Title: At2g01870 (At2g01870) in Arabidopsis thaliana

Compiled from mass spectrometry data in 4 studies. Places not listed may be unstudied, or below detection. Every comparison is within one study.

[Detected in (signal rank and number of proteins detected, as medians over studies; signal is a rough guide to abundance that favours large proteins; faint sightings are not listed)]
- whole plant; #6600 of 10000 (1 study)

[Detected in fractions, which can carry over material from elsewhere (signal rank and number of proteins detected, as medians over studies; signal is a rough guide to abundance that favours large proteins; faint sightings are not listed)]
- shoot, thylakoids; #520 of 2600 (1 study)

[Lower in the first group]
- ciaf1-1 mutant vs wild type Col-0, in leaves of mature rosette of Arabidopsis thaliana: 1.3x (n=2)
- snap33-1 mutant vs wild type, in 12-day-old Arabidopsis thaliana seedlings: 1.7x (n=3)